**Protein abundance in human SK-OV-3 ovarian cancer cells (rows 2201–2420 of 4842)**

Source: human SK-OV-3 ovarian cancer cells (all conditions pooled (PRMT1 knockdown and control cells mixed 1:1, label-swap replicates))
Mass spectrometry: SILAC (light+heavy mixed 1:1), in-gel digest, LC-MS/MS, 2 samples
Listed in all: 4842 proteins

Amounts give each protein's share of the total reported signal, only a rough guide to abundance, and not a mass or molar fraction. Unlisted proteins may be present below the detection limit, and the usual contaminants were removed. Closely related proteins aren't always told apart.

gene name,protein id,protein name,abundance (ppm),found in
RNPS1,Q15287,RNA-binding protein with serine-rich domain 1,30,2/2
DDX10,Q13206,Probable ATP-dependent RNA helicase DDX10,30,2/2
EXOC5,O00471,Exocyst complex component 5,30,2/2
DNPEP,Q9ULA0,Aspartyl aminopeptidase,30,2/2
SEL1L,Q9UBV2,Protein sel-1 homolog 1,30,2/2
THBS1,P07996,Thrombospondin-1,30,2/2
ADNP,Q9H2P0,Activity-dependent neuroprotector homeobox protein,30,2/2
MRPL48,Q96GC5,Large ribosomal subunit protein mL48,30,2/2
RBX1,P62877,E3 ubiquitin-protein ligase RBX1,30,2/2
RARS2,Q5T160,"Probable arginine--tRNA ligase, mitochondrial",30,2/2
MARCKS,P29966,Myristoylated alanine-rich C-kinase substrate,30,2/2
EXOSC3,Q9NQT5,Exosome complex component RRP40,30,2/2
NDUFAF2,Q8N183,NADH dehydrogenase [ubiquinone] 1 alpha subcomplex assembly factor 2,30,2/2
RBM17,Q96I25,Splicing factor 45,30,2/2
IPO11,Q9UI26,Importin-11,30,2/2
METAP2,P50579,Methionine aminopeptidase 2,30,2/2
MED23,Q9ULK4,Mediator of RNA polymerase II transcription subunit 23,30,2/2
LARP4B,Q92615,La-related protein 4B,30,2/2
UBL5,Q9BZL1,Ubiquitin-like protein 5,30,1/2
COMMD3,Q9UBI1,COMM domain-containing protein 3,30,2/2
PSME4,Q14997,Proteasome activator complex subunit 4,30,2/2
BRIX1,Q8TDN6,Ribosome biogenesis protein BRX1 homolog,30,2/2
RTF1,Q92541,RNA polymerase-associated protein RTF1 homolog,30,2/2
HACD2,Q6Y1H2,Very-long-chain (3R)-3-hydroxyacyl-CoA dehydratase 2,30,2/2
MRPL39,Q9NYK5,Large ribosomal subunit protein mL39,30,2/2
RLIG1,Q8N999,RNA ligase 1,30,2/2
ARPIN,Q7Z6K5,Arpin,30,2/2
UBE2R2,Q712K3,Ubiquitin-conjugating enzyme E2 R2,30,2/2
TMEM65,Q6PI78,Transmembrane protein 65,30,2/2
DPP4,P27487,Dipeptidyl peptidase 4,30,2/2
ARL6IP5,O75915,PRA1 family protein 3,29,2/2
GCLC,P48506,Glutamate--cysteine ligase catalytic subunit,29,2/2
NUDCD2,Q8WVJ2,NudC domain-containing protein 2,29,2/2
SLC30A7,Q8NEW0,Zinc transporter 7,29,2/2
TUT7,Q5VYS8,Terminal uridylyltransferase 7,29,2/2
BCR,P11274,Breakpoint cluster region protein,29,2/2
PDCD5,O14737,Programmed cell death protein 5,29,2/2
CHCHD6,Q9BRQ6,MICOS complex subunit MIC25,29,2/2
MRPL3,P09001,Large ribosomal subunit protein uL3m,29,2/2
EIF1,P41567,Eukaryotic translation initiation factor 1,29,1/2
NFU1,Q9UMS0,"NFU1 iron-sulfur cluster scaffold homolog, mitochondrial",29,2/2
PPFIA1,Q13136,Liprin-alpha-1,29,2/2
THYN1,Q9P016,Thymocyte nuclear protein 1,29,2/2
EIF4G3,O43432,Eukaryotic translation initiation factor 4 gamma 3,29,2/2
PPP2R5E,Q16537,Serine/threonine-protein phosphatase 2A 56 kDa regulatory subunit epsilon isoform,29,2/2
FBLL1,A6NHQ2,RNA 2'-O-methyltransferase FBLL1,29,2/2
UBR5,O95071,E3 ubiquitin-protein ligase UBR5,29,2/2
ACAD11,Q709F0,Acyl-CoA dehydrogenase family member 11,29,2/2
PTGR2,Q8N8N7,Prostaglandin reductase 2,29,2/2
AIDA,Q96BJ3,"Axin interactor, dorsalization-associated protein",29,2/2
PPP1R8,Q12972,Nuclear inhibitor of protein phosphatase 1,29,2/2
EPN1,Q9Y6I3,Epsin-1,29,2/2
NUP188,Q5SRE5,Nucleoporin NUP188,29,2/2
IVNS1ABP,Q9Y6Y0,Influenza virus NS1A-binding protein,29,2/2
EIF2A,Q9BY44,Eukaryotic translation initiation factor 2A,29,2/2
KIFBP,Q96EK5,KIF-binding protein,29,2/2
EXOC8,Q8IYI6,Exocyst complex component 8,29,2/2
TMED1,Q13445,Transmembrane emp24 domain-containing protein 1,29,2/2
PTGES2,Q9H7Z7,Prostaglandin E synthase 2,29,2/2
PPIC,P45877,Peptidyl-prolyl cis-trans isomerase C,29,2/2
DDI2,Q5TDH0,Protein DDI1 homolog 2,29,2/2
HSDL1,Q3SXM5,Inactive hydroxysteroid dehydrogenase-like protein 1,29,2/2
RAD21,O60216,Double-strand-break repair protein rad21 homolog,29,2/2
NGDN,Q8NEJ9,Neuroguidin,29,2/2
PTGFRN,Q9P2B2,Prostaglandin F2 receptor negative regulator,28,2/2
MRPL37,Q9BZE1,Large ribosomal subunit protein mL37,28,2/2
DHCR24,Q15392,Delta(24)-sterol reductase,28,2/2
RRP9,O43818,U3 small nucleolar RNA-interacting protein 2,28,2/2
VPS18,Q9P253,Vacuolar protein sorting-associated protein 18 homolog,28,2/2
FAM98A,Q8NCA5,Protein FAM98A,28,2/2
STAU2,Q9NUL3,Double-stranded RNA-binding protein Staufen homolog 2,28,2/2
EXOC7,Q9UPT5,Exocyst complex component 7,28,2/2
ZC3HAV1,Q7Z2W4,Zinc finger CCCH-type antiviral protein 1,28,2/2
UBAP2,Q5T6F2,Ubiquitin-associated protein 2,28,2/2
GNL1,P36915,Guanine nucleotide-binding protein-like 1,28,2/2
MIA2,Q96PC5,Melanoma inhibitory activity protein 2,28,2/2
NUP43,Q8NFH3,Nucleoporin Nup43,28,2/2
PUS7,Q96PZ0,Pseudouridylate synthase 7 homolog,28,2/2
ARMC6,Q6NXE6,Armadillo repeat-containing protein 6,28,2/2
RAB3GAP1,Q15042,Rab3 GTPase-activating protein catalytic subunit,28,2/2
CCDC88A,Q3V6T2,Girdin,28,2/2
PBK,Q96KB5,Lymphokine-activated killer T-cell-originated protein kinase,28,2/2
RRAGA/RRAGB,Q7L523,Ras-related GTP-binding protein A,28,2/2
CDKN2AIP,Q9NXV6,CDKN2A-interacting protein,28,2/2
THUMPD3,Q9BV44,tRNA (guanine(6)-N(2))-methyltransferase THUMP3,28,2/2
OCRL,Q01968,Inositol polyphosphate 5-phosphatase OCRL,28,2/2
CGGBP1,Q9UFW8,CGG triplet repeat-binding protein 1,28,2/2
NAA35,Q5VZE5,"N-alpha-acetyltransferase 35, NatC auxiliary subunit",28,2/2
NCAPH,Q15003,Condensin complex subunit 2,28,2/2
GNPNAT1,Q96EK6,Glucosamine 6-phosphate N-acetyltransferase,28,2/2
NDUFA4,O00483,Cytochrome c oxidase subunit NDUFA4,28,2/2
LAS1L,Q9Y4W2,Ribosomal biogenesis protein LAS1L,28,2/2
VRK1,Q99986,Serine/threonine-protein kinase VRK1,28,2/2
H1-3,P16402,Histone H1.3,28,2/2
C2orf72,A6NCS6,Uncharacterized protein C2orf72,28,2/2
NLE1,Q9NVX2,Notchless protein homolog 1,27,2/2
NUP54,Q7Z3B4,Nucleoporin p54,27,2/2
UBE2G2,P60604,Ubiquitin-conjugating enzyme E2 G2,27,2/2
UBE4A,Q14139,Ubiquitin conjugation factor E4 A,27,2/2
ATP6AP1,Q15904,V-type proton ATPase subunit S1,27,2/2
UBL4A,P11441,Ubiquitin-like protein 4A,27,2/2
PHYH,O14832,"Phytanoyl-CoA dioxygenase, peroxisomal",27,2/2
MRPL49,Q13405,Large ribosomal subunit protein mL49,27,2/2
NIF3L1,Q9GZT8,NIF3-like protein 1,27,2/2
NUDT16L1,Q9BRJ7,Tudor-interacting repair regulator protein,27,2/2
HMGA1,P17096,High mobility group protein HMG-I/HMG-Y,27,2/2
APOO,Q9BUR5,MICOS complex subunit MIC26,27,2/2
PHLDB1,Q86UU1,Pleckstrin homology-like domain family B member 1,27,2/2
AKT1,P31749,RAC-alpha serine/threonine-protein kinase,27,2/2
GPD2,P43304,"Glycerol-3-phosphate dehydrogenase, mitochondrial",27,2/2
SMAP1,Q8IYB5,Stromal membrane-associated protein 1,27,2/2
SLC27A4,Q6P1M0,Long-chain fatty acid transport protein 4,27,2/2
TAPBP,O15533,Tapasin,27,2/2
PTP4A2,Q12974,Protein tyrosine phosphatase type IVA 2,27,2/2
NGEF,Q8N5V2,Ephexin-1,27,2/2
CD81,P60033,CD81 antigen,27,1/2
ARMC1,Q9NVT9,Armadillo repeat-containing protein 1,27,2/2
MRPL22,Q9NWU5,Large ribosomal subunit protein uL22m,27,2/2
CMTR1,Q8N1G2,Cap-specific mRNA (nucleoside-2'-O-)-methyltransferase 1,27,2/2
PPP2CA,P67775,Serine/threonine-protein phosphatase 2A catalytic subunit alpha isoform,27,2/2
ACADSB,P45954,"Short/branched chain specific acyl-CoA dehydrogenase, mitochondrial",27,2/2
TAB3,Q8N5C8,TGF-beta-activated kinase 1 and MAP3K7-binding protein 3,27,2/2
DPM3,Q9P2X0,Dolichol-phosphate mannosyltransferase subunit 3,27,2/2
CCDC93,Q567U6,Coiled-coil domain-containing protein 93,27,2/2
PIK3C2A,O00443,Phosphatidylinositol 4-phosphate 3-kinase C2 domain-containing subunit alpha,27,2/2
BUD31,P41223,Protein BUD31 homolog,27,1/2
RRP1,P56182,Ribosomal RNA processing protein 1 homolog A,27,2/2
CAVIN2,O95810,Caveolae-associated protein 2,27,2/2
NDUFV2,P19404,"NADH dehydrogenase [ubiquinone] flavoprotein 2, mitochondrial",27,2/2
VAC14,Q08AM6,Protein VAC14 homolog,27,2/2
GHITM,Q9H3K2,Growth hormone-inducible transmembrane protein,27,2/2
LIG1,P18858,DNA ligase 1,27,2/2
OGFR,Q9NZT2,Opioid growth factor receptor,27,2/2
SCD,O00767,Stearoyl-CoA desaturase,27,2/2
CYP51A1,Q16850,Lanosterol 14-alpha demethylase,27,2/2
SLC25A12,O75746,"Electrogenic aspartate/glutamate antiporter SLC25A12, mitochondrial",26,2/2
DERL1,Q9BUN8,Derlin-1,26,2/2
PRR14L,Q5THK1,Protein PRR14L,26,2/2
ZC3H14,Q6PJT7,Zinc finger CCCH domain-containing protein 14,26,2/2
GNB4,Q9HAV0,Guanine nucleotide-binding protein subunit beta-4,26,2/2
GMPR2,Q9P2T1,GMP reductase 2,26,2/2
CTCF,P49711,Transcriptional repressor CTCF,26,2/2
ENDOG,Q14249,"Endonuclease G, mitochondrial",26,2/2
PPL,O60437,Periplakin,26,2/2
TMEM70,Q9BUB7,"Transmembrane protein 70, mitochondrial",26,2/2
FAM91A1,Q658Y4,Protein FAM91A1,26,2/2
ATP5IF1,Q9UII2,"ATPase inhibitor, mitochondrial",26,1/2
LSM3,P62310,U6 snRNA-associated Sm-like protein LSm3,26,2/2
XRN1,Q8IZH2,5'-3' exoribonuclease 1,26,2/2
NENF,Q9UMX5,Neudesin,26,2/2
CA2,P00918,Carbonic anhydrase 2,26,2/2
SLC35E1,Q96K37,Solute carrier family 35 member E1,26,2/2
NIBAN1,Q9BZQ8,Protein Niban 1,26,2/2
SUPT4H1,P63272,Transcription elongation factor SPT4,26,2/2
OSBPL9,Q96SU4,Oxysterol-binding protein-related protein 9,26,2/2
NDUFA7,O95182,NADH dehydrogenase [ubiquinone] 1 alpha subcomplex subunit 7,26,2/2
NFS1,Q9Y697,Cysteine desulfurase,26,2/2
ATG5,Q9H1Y0,Autophagy protein 5,26,2/2
ATP5MF,P56134,"ATP synthase F(0) complex subunit f, mitochondrial",26,1/2
TRIP12,Q14669,E3 ubiquitin-protein ligase TRIP12,26,2/2
VPS13A,Q96RL7,Intermembrane lipid transfer protein VPS13A,26,2/2
TMSB4X,P62328,Thymosin beta-4,26,2/2
MRPL40,Q9NQ50,Large ribosomal subunit protein mL40,26,2/2
SCYL2,Q6P3W7,SCY1-like protein 2,26,2/2
MTHFD2,P13995,"Bifunctional methylenetetrahydrofolate dehydrogenase/cyclohydrolase, mitochondrial",26,2/2
KDELR1/KDELR2,P24390,ER lumen protein-retaining receptor 1,26,2/2
LIG3,P49916,DNA ligase 3,25,2/2
SACM1L,Q9NTJ5,Phosphatidylinositol-3-phosphatase SAC1,25,2/2
NCOA5,Q9HCD5,Nuclear receptor coactivator 5,25,2/2
LSM4,Q9Y4Z0,U6 snRNA-associated Sm-like protein LSm4,25,2/2
MYO9B,Q13459,Unconventional myosin-IXb,25,2/2
PIK3R1,P27986,Phosphatidylinositol 3-kinase regulatory subunit alpha,25,2/2
CMSS1,Q9BQ75,Protein CMSS1,25,2/2
UBE3A,Q05086,Ubiquitin-protein ligase E3A,25,2/2
BAG5,Q9UL15,BAG family molecular chaperone regulator 5,25,2/2
AK6,Q9Y3D8,Adenylate kinase isoenzyme 6,25,2/2
REPS1,Q96D71,RalBP1-associated Eps domain-containing protein 1,25,2/2
TRAPPC4,Q9Y296,Trafficking protein particle complex subunit 4,25,2/2
MRPL16,Q9NX20,Large ribosomal subunit protein uL16m,25,2/2
BRCC3,P46736,Lys-63-specific deubiquitinase BRCC36,25,2/2
TBC1D5,Q92609,TBC1 domain family member 5,25,2/2
RIPK1,Q13546,Receptor-interacting serine/threonine-protein kinase 1,25,2/2
ALDH2,P05091,"Aldehyde dehydrogenase, mitochondrial",25,2/2
MTHFS,P49914,5-formyltetrahydrofolate cyclo-ligase,25,2/2
GGCT,O75223,Gamma-glutamylcyclotransferase,25,2/2
FAHD2A/FAHD2B,Q96GK7,"Oxaloacetate tautomerase FAHD2A, mitochondrial",25,2/2
EPB41L1,Q9H4G0,Band 4.1-like protein 1,25,2/2
DUSP23,Q9BVJ7,Dual specificity protein phosphatase 23,25,2/2
TMED3,Q9Y3Q3,Transmembrane emp24 domain-containing protein 3,25,2/2
NIPSNAP2,O75323,Protein NipSnap homolog 2,25,2/2
IDH3G,P51553,"Isocitrate dehydrogenase [NAD] subunit gamma, mitochondrial",25,2/2
RPP30,P78346,Ribonuclease P protein subunit p30,25,2/2
HSPA13,P48723,Heat shock 70 kDa protein 13,25,2/2
VPS16,Q9H269,Vacuolar protein sorting-associated protein 16 homolog,25,2/2
ACY1,Q03154,Aminoacylase-1,25,2/2
UTP20,O75691,Small subunit processome component 20 homolog,25,2/2
ATP2B4,P23634,Plasma membrane calcium-transporting ATPase 4,25,2/2
EXOC3,O60645,Exocyst complex component 3,25,2/2
FNDC3A,Q9Y2H6,Fibronectin type-III domain-containing protein 3A,25,2/2
SCCPDH,Q8NBX0,Saccharopine dehydrogenase-like oxidoreductase,25,2/2
ENO2,P09104,Gamma-enolase,25,2/2
NCK1,P16333,SH2/SH3 adapter protein NCK1,25,2/2
MEX3D,Q86XN8,RNA-binding protein MEX3D,25,2/2
NELFCD,Q8IXH7,Negative elongation factor C/D,25,2/2
SSU72,Q9NP77,RNA polymerase II subunit A C-terminal domain phosphatase SSU72,25,2/2
HERC4,Q5GLZ8,Probable E3 ubiquitin-protein ligase HERC4,25,2/2
EMC8,O43402,ER membrane protein complex subunit 8,25,2/2
CREB1,P16220,Cyclic AMP-responsive element-binding protein 1,25,2/2
AAK1,Q2M2I8,AP2-associated protein kinase 1,25,2/2
RAB13,P51153,Ras-related protein Rab-13,25,2/2
DDX47,Q9H0S4,Probable ATP-dependent RNA helicase DDX47,25,2/2
CC2D1A,Q6P1N0,Coiled-coil and C2 domain-containing protein 1A,24,2/2
MRPL47,Q9HD33,Large ribosomal subunit protein uL29m,24,2/2
STXBP1,P61764,Syntaxin-binding protein 1,24,2/2
PPM1F,P49593,Protein phosphatase 1F,24,2/2
SEPTIN10,Q9P0V9,Septin-10,24,2/2
TMA16,Q96EY4,Translation machinery-associated protein 16,24,2/2
MRPS18A,Q9NVS2,Large ribosomal subunit protein mL66,24,2/2
RFC3,P40938,Replication factor C subunit 3,24,2/2
CHD1,O14646,Chromodomain-helicase-DNA-binding protein 1,24,2/2